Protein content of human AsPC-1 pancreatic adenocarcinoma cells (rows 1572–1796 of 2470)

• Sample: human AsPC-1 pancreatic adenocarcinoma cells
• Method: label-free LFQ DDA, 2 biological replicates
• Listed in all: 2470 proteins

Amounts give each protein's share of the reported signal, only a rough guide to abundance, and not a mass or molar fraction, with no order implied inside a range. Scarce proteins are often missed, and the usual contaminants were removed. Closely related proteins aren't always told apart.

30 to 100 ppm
Symbol,Accession,Protein
ADAM9,Q13443,Disintegrin and metalloproteinase domain-containing protein 9
AK3,Q9UIJ7,"GTP:AMP phosphotransferase AK3, mitochondrial"
AP3D1,O14617,AP-3 complex subunit delta-1
APPL2,Q8NEU8,DCC-interacting protein 13-beta
ARFGEF2,Q9Y6D5,Brefeldin A-inhibited guanine nucleotide-exchange protein 2
ARFIP1,P53367,Arfaptin-1
ARHGEF2,Q92974,Rho guanine nucleotide exchange factor 2
ATP6V0D1,P61421,V-type proton ATPase subunit d 1
CBX5,P45973,Chromobox protein homolog 5
CDH1,P12830,Cadherin-1
CDK5RAP3,Q96JB5,CDK5 regulatory subunit-associated protein 3
CEP170,Q5SW79,Centrosomal protein of 170 kDa
CHERP,Q8IWX8,Calcium homeostasis endoplasmic reticulum protein
COL17A1,Q9UMD9,Collagen alpha-1(XVII) chain
COLGALT1,Q8NBJ5,Procollagen galactosyltransferase 1
CPVL,Q9H3G5,Probable serine carboxypeptidase CPVL
CSNK1A1,P48729,Casein kinase I isoform alpha
CYP2S1,Q96SQ9,Cytochrome P450 2S1
DKK1,O94907,Dickkopf-related protein 1
DPP7,Q9UHL4,Dipeptidyl peptidase 2
DUT,P33316,"Deoxyuridine 5'-triphosphate nucleotidohydrolase, mitochondrial"
FAM98B,Q52LJ0,Protein FAM98B
GNG12,Q9UBI6,Guanine nucleotide-binding protein G(I)/G(S)/G(O) subunit gamma-12
HDGFL2,Q7Z4V5,Hepatoma-derived growth factor-related protein 2
IDH3B,O43837,"Isocitrate dehydrogenase [NAD] subunit beta, mitochondrial"
INPP4B,O15327,Inositol polyphosphate 4-phosphatase type II
LAMTOR5,O43504,Ragulator complex protein LAMTOR5
LCN2,P80188,Neutrophil gelatinase-associated lipocalin
LGALS2,P05162,Galectin-2
MAPK3,P27361,Mitogen-activated protein kinase 3
MCM6,Q14566,DNA replication licensing factor MCM6
MRPL11,Q9Y3B7,Large ribosomal subunit protein uL11m
MRPS22,P82650,Small ribosomal subunit protein mS22
MRPS23,Q9Y3D9,Small ribosomal subunit protein mS23
NDUFA2,O43678,NADH dehydrogenase [ubiquinone] 1 alpha subcomplex subunit 2
NDUFS2,O75306,"NADH dehydrogenase [ubiquinone] iron-sulfur protein 2, mitochondrial"
NPM3,O75607,Nucleoplasmin-3
PARVA,Q9NVD7,Alpha-parvin
PCYT1A,P49585,Choline-phosphate cytidylyltransferase A
PGM2,Q96G03,Phosphopentomutase
PGP,A6NDG6,Glycerol-3-phosphate phosphatase
PLAU,P00749,Urokinase-type plasminogen activator
POLR2E,P19388,"DNA-directed RNA polymerases I, II, and III subunit RPABC1"
PPIL1,Q9Y3C6,Peptidyl-prolyl cis-trans isomerase-like 1
PPP1R18,Q6NYC8,Phostensin
PTPA,Q15257,Serine/threonine-protein phosphatase 2A activator
RBM12,Q9NTZ6,RNA-binding protein 12
RDH10,Q8IZV5,Retinol dehydrogenase 10
SCAMP3,O14828,Secretory carrier-associated membrane protein 3
SSH3,Q8TE77,Protein phosphatase Slingshot homolog 3
SSR4,P51571,Translocon-associated protein subunit delta
SWAP70,Q9UH65,Switch-associated protein 70
TIPRL,O75663,TIP41-like protein
TMEM43,Q9BTV4,Transmembrane protein 43
TPM1,P09493,Tropomyosin alpha-1 chain
TUBB6,Q9BUF5,Tubulin beta-6 chain
TXLNA,P40222,Alpha-taxilin
WASHC5,Q12768,WASH complex subunit 5
ZC3H14,Q6PJT7,Zinc finger CCCH domain-containing protein 14
ZMPSTE24,O75844,CAAX prenyl protease 1 homolog

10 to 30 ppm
Symbol,Accession,Name
ABCG2,Q9UNQ0,Broad substrate specificity ATP-binding cassette transporter ABCG2
ADRM1,Q16186,Proteasomal ubiquitin receptor ADRM1
AGMAT,Q9BSE5,"Guanidino acid hydrolase, mitochondrial"
AK4,P27144,"Adenylate kinase 4, mitochondrial"
AKAP12,Q02952,A-kinase anchor protein 12
ALDOC,P09972,Fructose-bisphosphate aldolase C
ARF5,P84085,ADP-ribosylation factor 5
ARPC5L,Q9BPX5,Actin-related protein 2/3 complex subunit 5-like protein
ATAD1,Q8NBU5,Outer mitochondrial transmembrane helix translocase
BAIAP2,Q9UQB8,BAR/IMD domain-containing adapter protein 2
BAX,Q07812,Apoptosis regulator BAX
BID,P55957,BH3-interacting domain death agonist
BLMH,Q13867,Bleomycin hydrolase
CDK5,Q00535,Cyclin-dependent kinase 5
CEACAM1,P13688,Cell adhesion molecule CEACAM1
CERS2,Q96G23,Ceramide synthase 2
CHORDC1,Q9UHD1,Cysteine and histidine-rich domain-containing protein 1
CLPP,Q16740,"ATP-dependent Clp protease proteolytic subunit, mitochondrial"
CLPX,O76031,"ATP-dependent clpX-like chaperone, mitochondrial"
CMAS,Q8NFW8,N-acylneuraminate cytidylyltransferase
CNOT1,A5YKK6,CCR4-NOT transcription complex subunit 1
COA3,Q9Y2R0,"Cytochrome c oxidase assembly factor 3 homolog, mitochondrial"
COA4,Q9NYJ1,"Cytochrome c oxidase assembly factor 4 homolog, mitochondrial"
COA6,Q5JTJ3,Cytochrome c oxidase assembly factor 6 homolog
COPS3,Q9UNS2,COP9 signalosome complex subunit 3
CORO7,P57737,Coronin-7
COX17,Q14061,Cytochrome c oxidase copper chaperone
CTSS,P25774,Cathepsin S
CYP51A1,Q16850,Lanosterol 14-alpha demethylase
CZIB,Q9NWV4,CXXC motif containing zinc binding protein
DAD1,P61803,Dolichyl-diphosphooligosaccharide--protein glycosyltransferase subunit DAD1
DAP3,P51398,Small ribosomal subunit protein mS29
DDX47,Q9H0S4,Probable ATP-dependent RNA helicase DDX47
DECR2,Q9NUI1,"Peroxisomal 2,4-dienoyl-CoA reductase [(3E)-enoyl-CoA-producing]"
DERL1,Q9BUN8,Derlin-1
DNAJC5,Q9H3Z4,DnaJ homolog subfamily C member 5
DNAJC8,O75937,DnaJ homolog subfamily C member 8
DPY30,Q9C005,Protein dpy-30 homolog
EIF4E,P06730,Eukaryotic translation initiation factor 4E
EIPR1,Q53HC9,EARP and GARP complex-interacting protein 1
EML2,O95834,Echinoderm microtubule-associated protein-like 2
EPPK1,P58107,Epiplakin
EPS15,P42566,Epidermal growth factor receptor substrate 15
ERAP1,Q9NZ08,Endoplasmic reticulum aminopeptidase 1
FAM136A,Q96C01,Protein FAM136A
FDXR,P22570,"NADPH:adrenodoxin oxidoreductase, mitochondrial"
FKBP5,Q13451,Peptidyl-prolyl cis-trans isomerase FKBP5
FKBP9,O95302,Peptidyl-prolyl cis-trans isomerase FKBP9
FLOT1,O75955,Flotillin-1
FTH1,P02794,Ferritin heavy chain
GAR1,Q9NY12,H/ACA ribonucleoprotein complex subunit 1
GATD3,P0DPI2,"Glutamine amidotransferase-like class 1 domain-containing protein 3, mitochondrial"
GCLC,P48506,Glutamate--cysteine ligase catalytic subunit
GRHPR,Q9UBQ7,Glyoxylate reductase/hydroxypyruvate reductase
GTF2F1,P35269,General transcription factor IIF subunit 1
GTF2F2,P13984,General transcription factor IIF subunit 2
GUK1,Q16774,Guanylate kinase
HEBP1,Q9NRV9,Heme-binding protein 1
HM13,Q8TCT9,Signal peptide peptidase
HNRNPLL,Q8WVV9,Heterogeneous nuclear ribonucleoprotein L-like
IFIT3,O14879,Interferon-induced protein with tetratricopeptide repeats 3
IGF2R,P11717,Cation-independent mannose-6-phosphate receptor
IK,Q13123,Protein Red
ILKAP,Q9H0C8,Integrin-linked kinase-associated serine/threonine phosphatase 2C
IPO4,Q8TEX9,Importin-4
ISCU,Q9H1K1,Iron-sulfur cluster assembly enzyme ISCU
KCNK1,O00180,Potassium channel subfamily K member 1
KIF2A,O00139,Kinesin-like protein KIF2A
KPNA3,O00505,Importin subunit alpha-4
LRPAP1,P30533,Alpha-2-macroglobulin receptor-associated protein
LRRC40,Q9H9A6,Leucine-rich repeat-containing protein 40
LUC7L3,O95232,Luc7-like protein 3
MEAK7,Q6P9B6,MTOR-associated protein MEAK7
MEMO1,Q9Y316,Protein MEMO1
MGST2,Q99735,Microsomal glutathione S-transferase 2
MPRIP,Q6WCQ1,Myosin phosphatase Rho-interacting protein
MRPL49,Q13405,Large ribosomal subunit protein mL49
MRPS18B,Q9Y676,Small ribosomal subunit protein mS40
MRPS27,Q92552,Small ribosomal subunit protein mS27
MRPS34,P82930,Small ribosomal subunit protein mS34
MYBBP1A,Q9BQG0,Myb-binding protein 1A
NAPA,P54920,Alpha-soluble NSF attachment protein
NCLN,Q969V3,BOS complex subunit NCLN
NDUFA13,Q9P0J0,NADH dehydrogenase [ubiquinone] 1 alpha subcomplex subunit 13
NDUFV1,P49821,"NADH dehydrogenase [ubiquinone] flavoprotein 1, mitochondrial"
NIPSNAP1,Q9BPW8,Protein NipSnap homolog 1
NPTN,Q9Y639,Neuroplastin
NSDHL,Q15738,"Sterol-4-alpha-carboxylate 3-dehydrogenase, decarboxylating"
NT5DC1,Q5TFE4,5'-nucleotidase domain-containing protein 1
NTPCR,Q9BSD7,Cancer-related nucleoside-triphosphatase
NUDCD2,Q8WVJ2,NudC domain-containing protein 2
NUP35,Q8NFH5,Nucleoporin NUP35
OSBPL1A,Q9BXW6,Oxysterol-binding protein-related protein 1
PAPSS1,O43252,Bifunctional 3'-phosphoadenosine 5'-phosphosulfate synthase 1
PCDH1,Q08174,Protocadherin-1
PDAP1,Q13442,28 kDa heat- and acid-stable phosphoprotein
PDCD11,Q14690,Protein RRP5 homolog
PDS5A,Q29RF7,Sister chromatid cohesion protein PDS5 homolog A
PEA15,Q15121,Astrocytic phosphoprotein PEA-15
POLD1,P28340,DNA polymerase delta catalytic subunit
PPM1B,O75688,Protein phosphatase 1B
PRPF31,Q8WWY3,U4/U6 small nuclear ribonucleoprotein Prp31
PRPF4,O43172,U4/U6 small nuclear ribonucleoprotein Prp4
PRRC1,Q96M27,Protein PRRC1
PSIP1,O75475,PC4 and SFRS1-interacting protein
PTCD1,O75127,"Pentatricopeptide repeat-containing protein 1, mitochondrial"
PTGES2,Q9H7Z7,Prostaglandin E synthase 2
RBM47,A0AV96,RNA-binding protein 47
RBX1,P62877,E3 ubiquitin-protein ligase RBX1
RDH11,Q8TC12,Retinol dehydrogenase 11
RPS6KA1,Q15418,Ribosomal protein S6 kinase alpha-1
SAP18,O00422,Histone deacetylase complex subunit SAP18
SART1,O43290,U4/U6.U5 tri-snRNP-associated protein 1
SCRIB,Q14160,Protein scribble homolog
SEC16A,O15027,Protein transport protein Sec16A
SEPTIN8,Q92599,Septin-8
SF3B6,Q9Y3B4,Splicing factor 3B subunit 6
SGTA,O43765,Small glutamine-rich tetratricopeptide repeat-containing protein alpha
SH3BGRL,O75368,Adapter SH3BGRL
SH3GLB2,Q9NR46,Endophilin-B2
SHTN1,A0MZ66,Shootin-1
SKIC8,Q9GZS3,Superkiller complex protein 8
SLC1A5,Q15758,Neutral amino acid transporter B(0)
SMCHD1,A6NHR9,Structural maintenance of chromosomes flexible hinge domain-containing protein 1
SNRPE,P62304,Small nuclear ribonucleoprotein E
SNW1,Q13573,SNW domain-containing protein 1
SON,P18583,Protein SON
SORL1,Q92673,Sortilin-related receptor
SPCS2,Q15005,Signal peptidase complex subunit 2
SRPK1,Q96SB4,SRSF protein kinase 1
SRRM1,Q8IYB3,Serine/arginine repetitive matrix protein 1
SRSF10,O75494,Serine/arginine-rich splicing factor 10
SRSF11,Q05519,Serine/arginine-rich splicing factor 11
STK26,Q9P289,Serine/threonine-protein kinase 26
STRN,O43815,Striatin
STX12,Q86Y82,Syntaxin-12
STXBP3,O00186,Syntaxin-binding protein 3
SULT1A1/SULT1A2,P50225,Sulfotransferase 1A1
TASOR,Q9UK61,Protein TASOR
TATDN1,Q6P1N9,Deoxyribonuclease TATDN1
TBCD,Q9BTW9,Tubulin-specific chaperone D
TFAM,Q00059,"Transcription factor A, mitochondrial"
TGOLN2,O43493,Trans-Golgi network integral membrane protein 2
THEM6,Q8WUY1,Protein THEM6
THUMPD1,Q9NXG2,THUMP domain-containing protein 1
TOMM40,O96008,Mitochondrial import receptor subunit TOM40 homolog
TOR4A,Q9NXH8,Torsin-4A
TPD52,P55327,Tumor protein D52
TPMT,P51580,Thiopurine S-methyltransferase
TRIP6,Q15654,Thyroid receptor-interacting protein 6
TRNT1,Q96Q11,"CCA tRNA nucleotidyltransferase 1, mitochondrial"
TSC22D1,Q15714,TSC22 domain family protein 1
TSPAN15,O95858,Tetraspanin-15
TSTD1,Q8NFU3,Thiosulfate:glutathione sulfurtransferase
TUBB3,Q13509,Tubulin beta-3 chain
U2SURP,O15042,U2 snRNP-associated SURP motif-containing protein
UACA,Q9BZF9,Uveal autoantigen with coiled-coil domains and ankyrin repeats
UFC1,Q9Y3C8,Ubiquitin-fold modifier-conjugating enzyme 1
UFL1,O94874,E3 UFM1-protein ligase 1
USP14,P54578,Ubiquitin carboxyl-terminal hydrolase 14
VPS28,Q9UK41,Vacuolar protein sorting-associated protein 28 homolog
VPS4B,O75351,Vacuolar protein sorting-associated protein 4B
WDR18,Q9BV38,WD repeat-containing protein 18
YTHDF2,Q9Y5A9,YTH domain-containing family protein 2
ZNF622,Q969S3,Cytoplasmic 60S subunit biogenesis factor ZNF622